**Pirb, Paired immunoglobulin-like receptor B, Mus musculus**

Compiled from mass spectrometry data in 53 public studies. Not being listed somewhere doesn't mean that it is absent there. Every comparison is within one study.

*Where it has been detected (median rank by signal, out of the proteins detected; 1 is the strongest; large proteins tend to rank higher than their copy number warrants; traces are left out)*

- monocytic MDSCs; rank 330 of 1900 (1 study)
- blood myeloid cells; rank 920 of 6000 (1 study)
- lung neutrophils; rank 1200 of 4000 (2 studies, 860 to 1600)
- bone marrow monocytes; rank 1300 of 4100 (1 study)
- mast cells; rank 1700 of 6600 (1 study)
- Hoxb8-derived neutrophils; rank 1500 of 3900 (1 study)
- peritoneal macrophages; rank 2000 of 6800 (1 study)
- bone marrow neutrophils; rank 1600 of 4000 (3 studies, 900 to 1800)
- bone marrow-derived macrophages; rank 1600 of 4300 (12 studies, middle half 1400 to 1900)
- splenic red pulp macrophages; rank 2000 of 6400 (1 study)
- liver-recruited macrophages; rank 1900 of 4600 (1 study)
- bone marrow-derived macrophages (Mus musculus with Mycobacterium avium); rank 1300 of 2100 (1 study)
- synovial fluid; rank 1300 of 2000 (1 study)
- preosteoclasts; rank 2300 of 5600 (1 study)
- Hoxb8-derived macrophages; rank 2200 of 5100 (2 studies, 2100 to 2300)
- peritoneal mast cells; rank 2100 of 4700 (1 study)
- peritoneal exudate cells; rank 2200 of 4700 (1 study)
- leukemia stem cells; rank 2600 of 6100 (2 studies, 1200 to 4100)
- spinal cord macrophages; rank 3200 of 8400 (1 study)
- visceral adipose tissue; rank 3500 of 8700 (1 study)
- alveolar macrophages; rank 2600 of 4000 (1 study)
- spleen; rank 4000 of 8300 (5 studies, 3100 to 6200)
- gonadal white adipocytes; rank 3800 of 7600 (1 study)
- pelvis; rank 3600 of 6100 (1 study)
- subcutaneous adipose tissue; rank 4400 of 8700 (1 study)
- forearm bone; rank 4100 of 6400 (1 study)
- CD8+ T cells; rank 4700 of 7700 (1 study)
- CD4+ T cells; rank 4500 of 7100 (1 study)
- brown adipose tissue; rank 4900 of 7900 (1 study)
- lung; rank 6800 of 9700 (1 study)

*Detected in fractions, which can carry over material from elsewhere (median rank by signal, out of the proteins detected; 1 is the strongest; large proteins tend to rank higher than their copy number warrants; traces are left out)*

- bone marrow-derived macrophages, phagosomes; rank 140 of 2100 (1 study)
- splenic dendritic cells, plasma membrane; rank 280 of 1400 (1 study)
- bone marrow, membranes; rank 1100 of 8500 (1 study)
- spleen, integral membranes; rank 590 of 2200 (1 study)
- bone marrow-derived dendritic cells, phagosomes; rank 640 of 2300 (1 study)

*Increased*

- anti-CD40 (40 h) vs naive [B cells purified from lymph nodes of adult C57BL/6 mice]: 2.5x (n=3)
- Compound 27 Elovl1 inhibitor (5 days) vs vehicle [cytoplasmic fraction of bone marrow cells from INR leukemic mice co-cultured with bone marrow endothelial cells]: 2.3x (n=3)
- LPS (10 ng/ml, 24 h) vs untreated [bone marrow-derived macrophages differentiated in vitro with M-CSF from C57BL/6J mice]: 1.9x (n=4)
- day 4 neutrophils vs day 0 progenitors, control cells [neutrophils differentiated from mouse Hoxb8 cells for 4 days vs mouse Hoxb8 cell-derived progenitors, before differentiation]: quantified only in d4 control (n=3)
- LPS (24 h) vs untreated, in wild type cells [immortalized adult-derived mouse microglial (IMG) cells]: 2.2x (n=3)
- bleomycin-induced fibrosis at day 28 vs healthy day 0 [lung tissue of mice]: 2.5x (n=4)
- cerulein-induced acute pancreatitis vs sham [pancreas of mice]: 1.7x (n=6)
- IFN-γ activation vs resting [phagosomes isolated from RAW264.7 mouse macrophages]: 4.3x (n=3)
- imiquimod with vehicle gel vs vehicle gel only [back skin of adult mice]: 2.3x (n=6)
- 4 weeks vs 1 week of age [spleen of C57BL/6J mice]: 2.2x (n=10)

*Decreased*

- LPS and IL-4 (24 h) vs naive [CD19+ B cells sorted from lymph nodes of adult C57BL/6 mice]: 2.7x (n=3)
- anti-CD40 + IL-4 (40 h) vs naive [B cells purified from lymph nodes of adult C57BL/6 mice]: quantified only in naive (n=3)
- anti-IgM + anti-CD40 + IL-4 (40 h) vs naive [B cells purified from lymph nodes of adult C57BL/6 mice]: quantified only in naive (n=3)
- anti-IgM + IL-4 (40 h) vs naive [B cells purified from lymph nodes of adult C57BL/6 mice]: quantified only in naive (n=3)
- Kdm5b knockout pool vs wild type [immortalized adult-derived mouse microglial (IMG) cells]: 1.7x (n=3)
- Kdm5b knockout pool vs wild type, both with LPS for 24 h [immortalized adult-derived mouse microglial (IMG) cells]: 2.7x (n=3)

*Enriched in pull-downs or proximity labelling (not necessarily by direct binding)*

- TGM4 pull-down vs control pull-down [neutravidin pull-downs from mouse splenocytes]: quantified only in TGM4 (n=3)